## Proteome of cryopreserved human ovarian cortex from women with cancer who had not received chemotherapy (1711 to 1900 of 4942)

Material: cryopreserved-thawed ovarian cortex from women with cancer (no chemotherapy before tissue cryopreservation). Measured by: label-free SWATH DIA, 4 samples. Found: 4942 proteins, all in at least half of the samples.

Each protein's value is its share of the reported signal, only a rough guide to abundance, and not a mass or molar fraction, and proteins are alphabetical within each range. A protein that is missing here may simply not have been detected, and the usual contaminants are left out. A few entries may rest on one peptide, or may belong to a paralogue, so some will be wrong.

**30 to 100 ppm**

| symbol | description |
| --- | --- |
| A2M | Alpha-2-macroglobulin |
| AARS1 | Alanine--tRNA ligase |
| ACOT9 | Acyl-coenzyme A thioesterase 9, mitochondrial |
| ADRM1 | Proteasomal ubiquitin receptor ADRM1 |
| AIMP2 | Aminoacyl tRNA synthase complex-interacting multifunctional protein 2 |
| AIP | AH receptor-interacting protein |
| ANK3 | Ankyrin-3 |
| AP5S1 | AP-5 complex subunit sigma-1 |
| APOO | MICOS complex subunit MIC26 |
| ARHGEF7 | Rho guanine nucleotide exchange factor 7 |
| ARL2 | ADP-ribosylation factor-like protein 2 |
| ARL6IP4 | ADP-ribosylation factor-like protein 6-interacting protein 4 |
| ASAH1 | ceramidase |
| ASH2L | Set1/Ash2 histone methyltransferase complex subunit ASH2 |
| ASS1 | Argininosuccinate synthase |
| ATR | Serine/threonine-protein kinase ATR |
| BCKDHB | 2-oxoisovalerate dehydrogenase subunit beta, mitochondrial |
| BLMH | Bleomycin hydrolase |
| BPNT1 | 3'(2'),5'-bisphosphate nucleotidase 1 |
| C4BPA | C4b-binding protein alpha chain |
| C8orf82 | UPF0598 protein C8orf82 |
| CDC42EP4 | Cdc42 effector protein 4 |
| CDH11 | Cadherin-11 |
| CENPV | Centromere protein V |
| CHAMP1 | Chromosome alignment-maintaining phosphoprotein 1 |
| CHD3 | Chromodomain-helicase-DNA-binding protein 3 |
| CHERP | Calcium homeostasis endoplasmic reticulum protein |
| CHMP2A | Charged multivesicular body protein 2a |
| CLEC16A | Protein CLEC16A |
| CLIC4 | Chloride intracellular channel protein 4 |
| COPS4 | COP9 signalosome complex subunit 4 |
| COPZ1 | Coatomer subunit zeta-1 |
| CPSF7 | Cleavage and polyadenylation specificity factor subunit 7 |
| CROCC | Rootletin |
| CSNK2A1 | Casein kinase II subunit alpha |
| CSTF3 | Cleavage stimulation factor subunit 3 |
| CXXC1 | CXXC-type zinc finger protein 1 |
| DAZAP1 | DAZ-associated protein 1 |
| DBNL | Drebrin-like protein |
| DDX18 | ATP-dependent RNA helicase DDX18 |
| DDX46 | Probable ATP-dependent RNA helicase DDX46 |
| DHCR7 | 7-dehydrocholesterol reductase |
| DMD | Dystrophin |
| DYNC1LI1 | Cytoplasmic dynein 1 light intermediate chain 1 |
| EEA1 | Early endosome antigen 1 |
| EIF2S2 | Eukaryotic translation initiation factor 2 subunit 2 |
| EIF4E | Eukaryotic translation initiation factor 4E |
| ENG | Endoglin |
| ENY2 | Transcription and mRNA export factor ENY2 |
| EPN1 | Epsin-1 |
| FABP4 | Fatty acid-binding protein, adipocyte |
| FAM120C | Constitutive coactivator of PPAR-gamma-like protein 2 |
| FBXL20 | F-box/LRR-repeat protein 20 |
| FIP1L1 | Pre-mRNA 3'-end-processing factor FIP1 |
| FOXK1 | Forkhead box protein K1 |
| FOXRED1 | FAD-dependent oxidoreductase domain-containing protein 1 |
| FUBP3 | Far upstream element-binding protein 3 |
| FUCA1 | Tissue alpha-L-fucosidase |
| GAA | Lysosomal alpha-glucosidase |
| GAR1 | H/ACA ribonucleoprotein complex subunit 1 |
| GBE1 | 1,4-alpha-glucan-branching enzyme |
| GCN1 | Stalled ribosome sensor GCN1 |
| GGH | Gamma-glutamyl hydrolase |
| GHITM | Growth hormone-inducible transmembrane protein |
| GLS | Glutaminase kidney isoform, mitochondrial |
| GLYR1 | Cytokine-like nuclear factor N-PAC |
| GMPS | GMP synthase [glutamine-hydrolyzing] |
| GNG2 | Guanine nucleotide-binding protein subunit gamma |
| GNPDA2 | Glucosamine-6-phosphate deaminase 2 |
| GORASP2 | Golgi reassembly-stacking protein 2 |
| GSS | Glutathione synthetase |
| H3C1 | Histone H3.1 |
| HDAC7 | Histone deacetylase |
| HIBCH | 3-hydroxyisobutyryl-CoA hydrolase, mitochondrial |
| HLA-A | HLA class I histocompatibility antigen, A alpha chain |
| IMPA1 | Inositol monophosphatase 1 |
| IRF2BPL | Probable E3 ubiquitin-protein ligase IRF2BPL |
| ISOC2 | Isochorismatase domain-containing protein 2 |
| ITGA1 | Integrin alpha-1 |
| ITGA3 | Integrin alpha-3 |
| ITGA5 | Integrin alpha-5 |
| JPT2 | Jupiter microtubule associated homolog 2 |
| KIF5B | Kinesin-1 heavy chain |
| KRAS | GTPase KRas |
| LAMTOR2 | Ragulator complex protein LAMTOR2 |
| LARP1 | La-related protein 1 |
| LARS1 | Leucine--tRNA ligase, cytoplasmic |
| LEMD3 | Inner nuclear membrane protein Man1 |
| LMF2 | Lipase maturation factor 2 |
| LPCAT2 | Lysophosphatidylcholine acyltransferase 2 |
| LSS | Lanosterol synthase |
| LYST | Lysosomal-trafficking regulator |
| ME1 | NADP-dependent malic enzyme |
| MEIS1 | Homeobox protein Meis1 |
| MGST2 | Microsomal glutathione S-transferase 2 |
| MICOS13 | MICOS complex subunit MIC13 |
| NCAPH | Condensin complex subunit 2 |
| NCKAP1 | Nck-associated protein 1 |
| NDUFA10 | NADH dehydrogenase [ubiquinone] 1 alpha subcomplex subunit 10, mitochondrial |
| NDUFA9 | NADH dehydrogenase [ubiquinone] 1 alpha subcomplex subunit 9, mitochondrial |
| NDUFB8 | NADH dehydrogenase [ubiquinone] 1 beta subcomplex subunit 8, mitochondrial |
| NDUFS7 | NADH dehydrogenase [ubiquinone] iron-sulfur protein 7, mitochondrial |
| NES | Nestin |
| NIBAN2 | Protein Niban 2 |
| NIT2 | Omega-amidase NIT2 |
| NMNAT1 | Nicotinamide/nicotinic acid mononucleotide adenylyltransferase 1 |
| NOP10 | H/ACA ribonucleoprotein complex subunit 3 |
| NSF | Vesicle-fusing ATPase |
| NUP107 | Nuclear pore complex protein Nup107 |
| NUP133 | Nuclear pore complex protein Nup133 |
| NUP153 | Nuclear pore complex protein Nup153 |
| NUP160 | Nuclear pore complex protein Nup160 |
| OXCT1 | Succinyl-CoA:3-ketoacid coenzyme A transferase 1, mitochondrial |
| PABPC4 | Polyadenylate-binding protein 4 |
| PAK2 | Serine/threonine-protein kinase PAK 2 |
| PBXIP1 | Pre-B-cell leukemia transcription factor-interacting protein 1 |
| PCBP3 | Poly(rC)-binding protein 3 |
| PDCD11 | Protein RRP5 homolog |
| PDIA5 | Protein disulfide-isomerase A5 |
| PDS5A | Sister chromatid cohesion protein PDS5 homolog A |
| PGM2 | Phosphopentomutase |
| PIN1 | Peptidyl-prolyl cis-trans isomerase NIMA-interacting 1 |
| PITPNA | Phosphatidylinositol transfer protein alpha isoform |
| PLCD1 | 1-phosphatidylinositol 4,5-bisphosphate phosphodiesterase delta-1 |
| PLOD1 | Procollagen-lysine,2-oxoglutarate 5-dioxygenase 1 |
| PLP2 | Proteolipid protein 2 |
| PON2 | Paraoxonase |
| PPIE | Peptidyl-prolyl cis-trans isomerase E |
| PPIG | Peptidyl-prolyl cis-trans isomerase G |
| PPP1CA | Serine/threonine-protein phosphatase PP1-alpha catalytic subunit |
| PPP2CB | Serine/threonine-protein phosphatase 2A catalytic subunit beta isoform |
| PPP3CA | Protein phosphatase 3 catalytic subunit alpha |
| PPP4C | Serine/threonine-protein phosphatase 4 catalytic subunit |
| PPT1 | Palmitoyl-protein thioesterase 1 |
| PRMT5 | Protein arginine N-methyltransferase 5 |
| PRPF40A | Pre-mRNA-processing factor 40 homolog A |
| PSMB5 | Proteasome subunit beta type-5 |
| PSMD12 | 26S proteasome non-ATPase regulatory subunit 12 |
| PSMD3 | 26S proteasome non-ATPase regulatory subunit 3 |
| PSMD7 | 26S proteasome non-ATPase regulatory subunit 7 |
| PTK2 | non-specific protein-tyrosine kinase |
| PTPA | Serine/threonine-protein phosphatase 2A activator |
| PTPRA | Receptor-type tyrosine-protein phosphatase alpha |
| PTPRF | Receptor-type tyrosine-protein phosphatase F |
| RAB31 | Ras-related protein Rab-31 |
| RAB5B | Ras-related protein Rab-5B |
| RALB | Ras-related protein Ral-B |
| RANBP2 | E3 SUMO-protein ligase RanBP2 |
| RBM25 | RNA-binding protein 25 |
| REM1 | GTP-binding protein REM 1 |
| RFTN1 | Raftlin |
| RSL1D1 | Ribosomal L1 domain-containing protein 1 |
| SAP130 | Histone deacetylase complex subunit SAP130 |
| SEC61G | Protein transport protein Sec61 subunit gamma |
| SEC62 | Translocation protein SEC62 |
| SELENOM | Selenoprotein M |
| SERPINA7 | Thyroxine-binding globulin |
| SF3A2 | Splicing factor 3A subunit 2 |
| SF3B4 | Splicing factor 3B subunit 4 |
| SKIC8 | Superkiller complex protein 8 |
| SMARCE1 | SWI/SNF-related matrix-associated actin-dependent regulator of chromatin subfamily E member 1 |
| SNRNP40 | U5 small nuclear ribonucleoprotein 40 kDa protein |
| SNW1 | SNW domain-containing protein 1 |
| SNX6 | Sorting nexin |
| SPCS2 | Signal peptidase complex subunit 2 |
| SRP54 | Signal recognition particle subunit SRP54 |
| STAT5B | Signal transducer and activator of transcription 5B |
| STXBP3 | Syntaxin-binding protein 3 |
| SURF6 | Surfeit locus protein 6 |
| TAPBP | Tapasin |
| TCERG1 | Transcription elongation regulator 1 |
| TGFB1I1 | Transforming growth factor beta-1-induced transcript 1 protein |
| THUMPD1 | THUMP domain-containing protein 1 |
| TIMM10 | Mitochondrial import inner membrane translocase subunit Tim10 |
| TMED1 | Transmembrane emp24 domain-containing protein 1 |
| TOP2B | DNA topoisomerase 2-beta |
| TPP2 | Tripeptidyl-peptidase 2 |
| TRAPPC12 | Trafficking protein particle complex subunit 12 |
| TSC22D3 | TSC22 domain family protein 3 |
| TSPAN3 | Tetraspanin-3 |
| UBXN6 | UBX domain-containing protein 6 |
| UNK | RING finger protein unkempt homolog |
| USO1 | General vesicular transport factor p115 |
| USP9X | Ubiquitin carboxyl-terminal hydrolase 9X |
| VAC14 | Protein VAC14 homolog |
| VKORC1L1 | vitamin-K-epoxide reductase (warfarin-sensitive) |
| WDR5 | WD repeat-containing protein 5 |
| WDR77 | Methylosome protein WDR77 |
| YES1 | Tyrosine-protein kinase Yes |
| ZNF22 | Zinc finger protein 22 |